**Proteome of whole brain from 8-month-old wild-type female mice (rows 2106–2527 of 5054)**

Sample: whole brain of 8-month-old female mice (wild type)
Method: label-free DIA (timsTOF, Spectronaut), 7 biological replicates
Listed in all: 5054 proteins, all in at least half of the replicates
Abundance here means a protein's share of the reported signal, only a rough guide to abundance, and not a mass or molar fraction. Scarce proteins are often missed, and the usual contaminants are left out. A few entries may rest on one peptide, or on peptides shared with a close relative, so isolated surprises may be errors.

rank,gene name,amount (ppm)
2106,Ociad2,51
2107,Lnpk,51
2108,Ethe1,51
2109,Plbd2,51
2110,Shmt2,51
2111,Acsf3,51
2112,Atl2,51
2113,Phpt1,51
2114,Mdp1,51
2115,L2hgdh,51
2116,Nck2,51
2117,Hmgcs1,51
2118,Kif3a,51
2119,Arfgef2,51
2120,Ube2z,51
2121,Hcn2,51
2122,Coro2a,51
2123,Capn1,51
2124,Acin1,50
2125,Nudt2,50
2126,Gm49510,50
2127,Aldh3b1,50
2128,Fbxo41,50
2129,Bcas3,50
2130,Acadsb,50
2131,Hmgcl,50
2132,Sart3,50
2133,Fahd1,50
2134,Camsap2,50
2135,Ccdc136,50
2136,Mrpl12,50
2137,Rab6a,50
2138,Golgb1,50
2139,Pakap,50
2140,Pitpnc1,50
2141,Efl1,50
2142,Fxyd6,50
2143,Nfu1,50
2144,Slc30a9,50
2145,Ddc,50
2146,Atp6ap1,50
2147,Trim9,50
2148,Chmp4b,50
2149,Rab4b,50
2150,Ptprn,50
2151,Pmpcb,50
2152,Metap2,50
2153,Eri3,50
2154,Cpt1a,50
2155,Csnk1d,50
2156,Plppr4,50
2157,Rab23,50
2158,Pithd1,50
2159,Ndufv3,50
2160,Anxa4,49
2161,Hspb1,49
2162,Tnpo1,49
2163,Acbd6,49
2164,Nrdc,49
2165,Gmppb,49
2166,Eif4a3,49
2167,Vipas39,49
2168,Uchl5,49
2169,Ubxn1,49
2170,Eif3h,49
2171,Bcr,49
2172,Gstk1,49
2173,Rab39b,49
2174,Mtmr1,49
2175,Armt1,49
2176,Kiaa1549,49
2177,Hectd1,49
2178,Dnal1,49
2179,Vbp1,49
2180,Cyp2d22,49
2181,Arhgef12,49
2182,Tnpo3,49
2183,Rpl30,49
2184,Etf1,48
2185,Pdk1,48
2186,Tdrkh,48
2187,Lztfl1,48
2188,Cdv3,48
2189,D430041D05Rik,48
2190,Ppp1r1a,48
2191,Anp32b,48
2192,Pfdn1,48
2193,Ptges2,48
2194,Rpl19,48
2195,Slmap,48
2196,Reps2,48
2197,Aarsd1,48
2198,Csnk2a2,48
2199,Lgals1,48
2200,Sec24b,48
2201,RO60,48
2202,Dgkg,48
2203,Coq9,48
2204,Dgki,48
2205,Tsr2,47
2206,Smc1a,47
2207,Synpr,47
2208,Ephx2,47
2209,Rbbp7,47
2210,Top1,47
2211,Aimp1,47
2212,Rbbp4,47
2213,Epha4,47
2214,Pdpk1,47
2215,Tceal3,47
2216,Alyref,47
2217,Snrnp70,47
2218,Zfr,47
2219,Prpsap1,47
2220,Abhd11,47
2221,Cnbp,47
2222,Wipf3,47
2223,Cpne7,47
2224,Col1a1,47
2225,Ppp2r5a,46
2226,Gabarapl2,46
2227,Kcnma1,46
2228,Bola2,46
2229,Tomm34,46
2230,Eif6,46
2231,Camk1d,46
2232,Dnajc5,46
2233,Abcf2,46
2234,Ppp6r3,46
2235,Magi1,46
2236,Tomm40,46
2237,Htra2,46
2238,Mlec,46
2239,Cluh,46
2240,Stx6,46
2241,Hdac11,46
2242,Wnk2,46
2243,Shisa7,46
2244,Ppp2r5b,46
2245,Tbc1d10b,46
2246,Smarca2,46
2247,Copg2,46
2248,Dhrs4,46
2249,Vps16,46
2250,Prkaa1,46
2251,Lamtor1,46
2252,Cfap36,46
2253,Chm,46
2254,Dnajb1,46
2255,Abhd10,46
2256,Camsap3,46
2257,Hnrnph3,46
2258,Srpk2,45
2259,Scamp1,45
2260,Czib,45
2261,Atcay,45
2262,Sparc,45
2263,Tmem30a,45
2264,Stam2,45
2265,Snrpa1,45
2266,Abhd14b,45
2267,Pgm3,45
2268,Abhd6,45
2269,Wdr44,45
2270,Ubap2l,45
2271,Epb41,45
2272,Ipo9,45
2273,Brsk2,45
2274,Preb,44
2275,Kifap3,44
2276,Wipf2,44
2277,Nop56,44
2278,Rab27b,44
2279,Prrt3,44
2280,Tmem35a,44
2281,Grpel1,44
2282,Luzp1,44
2283,Dock4,44
2284,Ddi2,44
2285,Ksr1,44
2286,Arhgef33,44
2287,Cldn11,44
2288,Inpp5j,44
2289,Mogs,44
2290,Oscp1,44
2291,Txnrd2,44
2292,Fn1,44
2293,Lmo7,44
2294,Rbfox2,44
2295,Ermp1,44
2296,Iqsec3,43
2297,Abcd3,43
2298,Ergic1,43
2299,Adgrb1,43
2300,Pnpla8,43
2301,Nudt3,43
2302,Tmed4,43
2303,Synj2bp,43
2304,Fnta,43
2305,Arhgap21,43
2306,M6pr,43
2307,Tial1,43
2308,Gcsh,43
2309,Ppp1cb,43
2310,Lama2,43
2311,Hsdl1,43
2312,Nit1,43
2313,Phkb,43
2314,Ighm,43
2315,Adi1,43
2316,Mapk8ip3,43
2317,Prrt2,43
2318,Suox,43
2319,Rab12,43
2320,Plcb3,43
2321,Gnpda1,43
2322,Eif3d,43
2323,Cbx3,42
2324,Ranbp6,42
2325,Gpsm1,42
2326,Usp10,42
2327,Slc39a10,42
2328,Trnt1,42
2329,Hid1,42
2330,Purb,42
2331,Clpb,42
2332,Cox6a1,42
2333,Flad1,42
2334,Grm7,42
2335,Col6a3,42
2336,Atg2b,42
2337,Trim46,42
2338,Rpl18a,42
2339,Ciapin1,42
2340,Sf3a3,42
2341,Slc44a2,42
2342,Lactb,42
2343,Dmac2l,42
2344,Hsdl2,42
2345,Ak2,42
2346,Tmem126a,42
2347,Hnrnpul1,42
2348,Cdc5l,42
2349,Tsc2,42
2350,Ccsap,41
2351,Msra,41
2352,Bola1,41
2353,Pycr2,41
2354,Dgkq,41
2355,Plekhd1,41
2356,Nrxn2,41
2357,Ptpn9,41
2358,Nploc4,41
2359,Arhgap39,41
2360,Akt1,41
2361,Washc2,41
2362,Atp6ap2,41
2363,Mtfp1,41
2364,Limch1,41
2365,Adam11,41
2366,Arhgap26,41
2367,Scarb2,41
2368,Gnal,41
2369,Ube2i,41
2370,Cacnb1,41
2371,Isca2,41
2372,Cacng2,41
2373,Gmpr,41
2374,Slc30a3,41
2375,Psmd14,41
2376,Inpp5f,41
2377,Bub3,41
2378,Safb2,41
2379,Daam1,41
2380,Tmod1,41
2381,Glrx5,41
2382,Supv3l1,41
2383,Btbd8,41
2384,Ephx1,41
2385,Comt,41
2386,Fam114a2,41
2387,Rdh14,41
2388,Fgf1,41
2389,Denr,40
2390,Rabgef1,40
2391,Ensa,40
2392,Scfd1,40
2393,Dgke,40
2394,Cygb,40
2395,Rgs14,40
2396,Nans,40
2397,Dgkh,40
2398,Tnpo2,40
2399,Lmtk3,40
2400,Ca4,40
2401,Sub1,40
2402,Usp11,40
2403,Avl9,40
2404,Rad23a,40
2405,Mrps34,40
2406,Kng1,40
2407,Sap18,40
2408,Ralgapa1,40
2409,Appl2,40
2410,Ppm1b,40
2411,Dtymk,40
2412,Rps27l,40
2413,Mob4,40
2414,Prrt1,40
2415,Atxn2l,40
2416,Tusc2,40
2417,Eipr1,39
2418,Igsf21,39
2419,Nova1,39
2420,Fkbp8,39
2421,Micu3,39
2422,Golga3,39
2423,Q91V76,39
2424,Txndc5,39
2425,Fam162a,39
2426,Usp47,39
2427,Cpt2,39
2428,Slc4a8,39
2429,Armc6,39
2430,Mybbp1a,39
2431,Gabrg2,39
2432,Srp68,39
2433,Fmnl1,39
2434,Arrb1,39
2435,Atp6v1g1,39
2436,Tbca,39
2437,Clic1,39
2438,Scn1a,39
2439,Pcdh9,39
2440,Eif3j2,39
2441,Pacsin3,38
2442,Pgs1,38
2443,Pls1,38
2444,Pnpt1,38
2445,Cacna1a,38
2446,Tenm4,38
2447,Hip1,38
2448,Spg7,38
2449,Ddhd2,38
2450,Arhgef9,38
2451,Kifbp,38
2452,Nudt16,38
2453,Th,38
2454,Dnajb6,38
2455,Tmem11,38
2456,Cul4a,38
2457,Lama1,38
2458,Taok2,38
2459,Eif3i,38
2460,Agap1,38
2461,Pde4b,38
2462,Actl6b,38
2463,Smpd3,38
2464,Mmab,38
2465,Nop58,37
2466,Dlgap2,37
2467,Osbpl6,37
2468,Elfn2,37
2469,Numb,37
2470,Stk32c,37
2471,Dap3,37
2472,Crip2,37
2473,Adck1,37
2474,Myo1b,37
2475,Clptm1,37
2476,Rpl28,37
2477,Cpsf6,37
2478,Enpep,37
2479,Syt3,37
2480,Eif2s2,37
2481,Dcun1d1,37
2482,Mtnd1,37
2483,Rexo2,37
2484,Naca,37
2485,Eif3g,37
2486,Nagk,37
2487,Washc5,37
2488,Ufc1,37
2489,Pcp2,37
2490,Q8C3W1,37
2491,Arhgap23,37
2492,Dis3l2,37
2493,Ago1,37
2494,Sema7a,37
2495,Pank4,37
2496,Rcc2,37
2497,Snap23,37
2498,Rps23,37
2499,Wipi2,37
2500,Grin2a,37
2501,Emc8,37
2502,Ech1,37
2503,Rab9b,37
2504,Sqstm1,37
2505,Dcaf7,37
2506,Slc1a4,37
2507,Cd9,37
2508,Scamp3,36
2509,Ube2d1,36
2510,Thrap3,36
2511,Vps25,36
2512,Ssr1,36
2513,Tra2b,36
2514,Snap29,36
2515,Pdcd10,36
2516,Fto,36
2517,Vps18,36
2518,Slc9a1,36
2519,Dhdh,36
2520,Wfs1,36
2521,Isoc1,36
2522,Itm2b,36
2523,Smcr8,36
2524,Pdp1,36
2525,Hsd17b11,36
2526,Aprt,36
2527,Fmnl2,36